## UMP (entries 1 to 236 of 473)

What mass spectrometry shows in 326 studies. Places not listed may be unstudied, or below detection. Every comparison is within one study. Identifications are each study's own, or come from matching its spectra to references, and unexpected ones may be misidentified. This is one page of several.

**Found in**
- liver (Mus musculus) | 24 studies
- heart (Mus musculus) | 12 studies
- infected red blood cells (Plasmodium falciparum with Homo sapiens) | 12 studies
- kidney (Mus musculus) | 9 studies
- blood plasma (Mus musculus) | 8 studies
- blood serum (Mus musculus) | 8 studies
- K562 cells (Homo sapiens) | 6 studies
- lung (Mus musculus) | 6 studies
- blood plasma (Homo sapiens) | 5 studies
- bone marrow-derived macrophages (Mus musculus) | 5 studies
- cecal contents (Mus musculus) | 5 studies
- hippocampus (Mus musculus) | 5 studies
- spleen (Mus musculus) | 5 studies
- cultured cells (Saccharomyces cerevisiae) | 5 studies
- feces (Mus musculus) | 4 studies
- brain (Mus musculus) | 4 studies
- gastrocnemius muscle (Mus musculus) | 4 studies
- cultured cells (Synechococcus elongatus) | 4 studies
- cultured cells (Escherichia coli) | 3 studies
- feces (Homo sapiens) | 3 studies
- skeletal muscle (Mus musculus) | 3 studies
- cecum (Mus musculus) | 3 studies
- cerebrospinal fluid (Mus musculus) | 3 studies
- liver (Rattus norvegicus) | 3 studies
- skeletal muscle (Bos taurus) | 2 studies
- larva (Danio rerio) | 2 studies
- liver (Danio rerio) | 2 studies
- stomach cancer cell lines (Homo sapiens) | 2 studies
- pancreas (Homo sapiens) | 2 studies
- saliva (Homo sapiens) | 2 studies
- fibroblasts (Homo sapiens) | 2 studies
- induced neurons (Homo sapiens) | 2 studies
- urine (Homo sapiens) | 2 studies
- PC-3 cells (Homo sapiens) | 2 studies
- platelets (Homo sapiens) | 2 studies
- MCF7 cells (Homo sapiens) | 2 studies
- red blood cells (Homo sapiens) | 2 studies
- xenograft tumor (Homo sapiens with Mus musculus) | 2 studies
- U2OS cells (Homo sapiens) | 2 studies
- A375 cells (Homo sapiens) | 2 studies
- A549 cells (Homo sapiens) | 2 studies
- HEK293 cells (Homo sapiens) | 2 studies
- blood (Homo sapiens) | 2 studies
- SEM cells (Homo sapiens) | 2 studies
- MDA-MB-231 cells (Homo sapiens) | 2 studies
- bone marrow (Mus musculus) | 2 studies
- placenta (Mus musculus) | 2 studies
- RAW264.7 cells (Mus musculus) | 2 studies
- quadriceps muscle (Mus musculus) | 2 studies
- CD8+ T cells (Mus musculus) | 2 studies
- CD4+ T cells (Mus musculus) | 2 studies
- colon (Mus musculus) | 2 studies
- cerebral cortex (Mus musculus) | 2 studies
- retina (Mus musculus) | 2 studies
- frontal cortex (Mus musculus) | 2 studies
- cortex (Mus musculus) | 2 studies
- hippocampus (Rattus norvegicus) | 2 studies
- right ventricle (Rattus norvegicus) | 2 studies
- feces (microbial community with Mus musculus) | 2 studies
- eggs (Aedes albopictus) | 1 study
- whole animal (Aphaenogaster picea) | 1 study
- cultured cells (Auxenochlorella protothecoides) | 1 study
- merozoites (Babesia divergens) | 1 study
- cultured cells (Bacillus subtilis) | 1 study
- cultured cells (Beauveria bassiana) | 1 study
- edible part (Beta vulgaris) | 1 study
- whole animal (Caenorhabditis elegans) | 1 study
- L1 larva (Caenorhabditis elegans) | 1 study
- cultured cells (Candida albicans) | 1 study
- blood serum (Canis lupus familiaris) | 1 study
- MDCK cells (Canis lupus familiaris) | 1 study
- milk (Capra hircus) | 1 study
- edible part (Capsicum annuum) | 1 study
- protonema (Ceratodon purpureus) | 1 study
- hemolymph (Cherax tenuimanus) | 1 study
- mother bulb (Corydalis yanhusuo) | 1 study
- son bulb (Corydalis yanhusuo) | 1 study
- CHO cells (Cricetulus griseus) | 1 study
- cultured cells (Cryptococcus neoformans) | 1 study
- brain (Danio rerio) | 1 study
- eye (Danio rerio) | 1 study
- fin (Danio rerio) | 1 study
- heart (Danio rerio) | 1 study
- intestine (Danio rerio) | 1 study
- blood serum (Danio rerio) | 1 study
- edible part (Daucus carota) | 1 study
- larva (Drosophila melanogaster) | 1 study
- head (Drosophila melanogaster) | 1 study
- larva (Duponchelia fovealis) | 1 study
- fruit (Eriobotrya japonica) | 1 study
- edible part (Fragaria x ananassa) | 1 study
- autonomic ganglia cancer cell lines (Homo sapiens) | 1 study
- biliary tract cancer cell lines (Homo sapiens) | 1 study
- bone cancer cell lines (Homo sapiens) | 1 study
- breast cancer cell lines (Homo sapiens) | 1 study
- central nervous system cancer cell lines (Homo sapiens) | 1 study
- endometrium cancer cell lines (Homo sapiens) | 1 study
- haematopoietic and lymphoid cancer cell lines (Homo sapiens) | 1 study
- kidney cancer cell lines (Homo sapiens) | 1 study
- large intestine cancer cell lines (Homo sapiens) | 1 study
- liver cancer cell lines (Homo sapiens) | 1 study
- lung cancer cell lines (Homo sapiens) | 1 study
- esophagus cancer cell lines (Homo sapiens) | 1 study
- ovary cancer cell lines (Homo sapiens) | 1 study
- pancreas cancer cell lines (Homo sapiens) | 1 study
- pleura cancer cell lines (Homo sapiens) | 1 study
- prostate cancer cell lines (Homo sapiens) | 1 study
- skin cancer cell lines (Homo sapiens) | 1 study
- soft tissue cancer cell lines (Homo sapiens) | 1 study
- thyroid cancer cells (Homo sapiens) | 1 study
- upper aerodigestive tract cancer cell lines (Homo sapiens) | 1 study
- urinary tract cancer cells (Homo sapiens) | 1 study
- scalp (Homo sapiens) | 1 study
- liver (Homo sapiens) | 1 study
- glioblastoma stem cells (Homo sapiens) | 1 study
- AML cell lines (Homo sapiens) | 1 study
- HL-60 cells (Homo sapiens) | 1 study
- keratinocytes (Homo sapiens) | 1 study
- melanoma cells (Homo sapiens) | 1 study
- sputum (Homo sapiens) | 1 study
- pancreatic cyst fluid (Homo sapiens) | 1 study
- pluripotent stem cells (Homo sapiens) | 1 study
- prostate (Homo sapiens) | 1 study
- soft tissue sarcoma cells (Homo sapiens) | 1 study
- HTR-8/SVneo cells (Homo sapiens) | 1 study
- breast milk (Homo sapiens) | 1 study
- NCI/ADR-RES cells (Homo sapiens) | 1 study
- 8988T cells (Homo sapiens) | 1 study
- blood platelets (Homo sapiens) | 1 study
- HT-1080 cells (Homo sapiens) | 1 study
- HaCaT cells (Homo sapiens) | 1 study
- HK-2 cells (Homo sapiens) | 1 study
- 786-O cells (Homo sapiens) | 1 study
- 786-M1A cells (Homo sapiens) | 1 study
- 786-M2A cells (Homo sapiens) | 1 study
- HOG cells (Homo sapiens) | 1 study
- brain organoids (Homo sapiens) | 1 study
- MOLM-13 cells (Homo sapiens) | 1 study
- midbrain organoids (Homo sapiens) | 1 study
- neutrophils (Homo sapiens) | 1 study
- thyroid (Homo sapiens) | 1 study
- fallopian tube epithelial cells (Homo sapiens) | 1 study
- ovarian cancer cells (Homo sapiens) | 1 study
- UOK262 cells (Homo sapiens) | 1 study
- left ventricle (Homo sapiens) | 1 study
- A549 cells (Homo sapiens with Rickettsia parkeri) | 1 study
- ICC21 cells (Homo sapiens) | 1 study
- prostate tumor xenograft (Homo sapiens with Mus musculus) | 1 study
- multiple myeloma cells (Homo sapiens) | 1 study
- peripheral blood mononuclear cells (Homo sapiens) | 1 study
- tumor-associated myeloid cells (Homo sapiens) | 1 study
- colorectal cancer cells (Homo sapiens) | 1 study
- KURAMOCHI cells (Homo sapiens) | 1 study
- cortical organoids (Homo sapiens) | 1 study
- JHOC-5 cells (Homo sapiens) | 1 study
- skin-derived cells (Homo sapiens) | 1 study
- pulmonary artery smooth muscle cells (Homo sapiens) | 1 study
- MDA-MB-453 cells (Homo sapiens) | 1 study
- lymphoblastoid cells (Homo sapiens) | 1 study
- iPSC-derived cardiomyocytes (Homo sapiens) | 1 study
- lung tumor (Homo sapiens) | 1 study
- MIA PaCa-2 cells (Homo sapiens) | 1 study
- CAL-51 cells (Homo sapiens) | 1 study
- A375-VR cells (Homo sapiens) | 1 study
- red blood cells (Homo sapiens with Babesia divergens) | 1 study
- MCF10A cells (Homo sapiens) | 1 study
- natural killer cells (Homo sapiens) | 1 study
- IMR-90 cells (Homo sapiens) | 1 study
- H1299 cells (Homo sapiens) | 1 study
- HEK293T cells (Homo sapiens) | 1 study
- clear cell renal cell carcinoma (Homo sapiens) | 1 study
- kidney (Homo sapiens) | 1 study
- cerebral cortex (Homo sapiens) | 1 study
- cerebellum (Homo sapiens) | 1 study
- iPSC-derived forebrain neurons (Homo sapiens) | 1 study
- 143B cells (Homo sapiens) | 1 study
- 143B cells (Homo sapiens with Saccharomyces cerevisiae) | 1 study
- NALM-6 cells (Homo sapiens) | 1 study
- REH cells (Homo sapiens) | 1 study
- SEM cells from CNS (Homo sapiens) | 1 study
- glioma stem cells (Homo sapiens) | 1 study
- edible part (Lactuca sativa) | 1 study
- liver (Macaca fascicularis) | 1 study
- blood serum (Macaca fascicularis) | 1 study
- hepatic portal vein serum (Macaca fascicularis) | 1 study
- cecal contents (Mesocricetus auratus) | 1 study
- induced pluripotent stem cells (Mus musculus) | 1 study
- embryonic stem cells (Mus musculus) | 1 study
- feces (Mus musculus with Bacteroides acidifaciens) | 1 study
- feces (Mus musculus with Clostridia) | 1 study
- NIH-3T3 cells (Mus musculus) | 1 study
- glioblastoma neurospheres (Mus musculus) | 1 study
- RAW264.7 cells (Mus musculus with murine norovirus 1) | 1 study
- tumor interstitial fluid (Mus musculus) | 1 study
- kidney cortex (Mus musculus) | 1 study
- small intestine contents (Mus musculus) | 1 study
- soft tissue sarcoma (Mus musculus) | 1 study
- podocytes (Mus musculus) | 1 study
- hypothalamus (Mus musculus) | 1 study
- medulla (Mus musculus) | 1 study
- midbrain (Mus musculus) | 1 study
- olfactory bulb (Mus musculus) | 1 study
- pons (Mus musculus) | 1 study
- thalamus (Mus musculus) | 1 study
- basal ganglia (Mus musculus) | 1 study
- brown adipose tissue (Mus musculus) | 1 study
- stress erythroid progenitors (Mus musculus) | 1 study
- red blood cells (Mus musculus) | 1 study
- duodenum (Mus musculus) | 1 study
- skeletal muscle (tibialis anterior) (Mus musculus) | 1 study
- skeletal muscle (upper arm) (Mus musculus) | 1 study
- 4T1 cells (Mus musculus) | 1 study
- hematopoietic stem and progenitor cells (Mus musculus) | 1 study
- tumor-infiltrating neutrophils (Mus musculus) | 1 study
- cecum (Mus musculus with microbial community) | 1 study
- intestinal epithelial cells (Mus musculus) | 1 study
- Fh1fl/fl cells (Mus musculus) | 1 study
- Fh1-/- cells (Mus musculus) | 1 study
- kidney epithelial cells (Mus musculus) | 1 study
- mesenchymal stem cells (Mus musculus) | 1 study
- spleen B cells (Mus musculus) | 1 study
- hypothalamus neurons (Mus musculus) | 1 study
- lung airways (Mus musculus) | 1 study
- urine (Mus musculus) | 1 study
- tumor-associated myeloid cells (Mus musculus) | 1 study
- blood CD8+ T cells (Mus musculus) | 1 study
- spleen and lymph node CD8+ T cells (Mus musculus) | 1 study
- eye organoids (Mus musculus) | 1 study
- choroid plexus (Mus musculus) | 1 study
- peripheral blood mononuclear cells (Mus musculus) | 1 study
- spleen macrophages (Mus musculus) | 1 study
- dorsal root ganglion (Mus musculus) | 1 study
- KPC FC1245 cells (Mus musculus) | 1 study
- Panc02 cells (Mus musculus) | 1 study
- cultured kidney cells (Mus musculus) | 1 study
- fetal brain (Mus musculus) | 1 study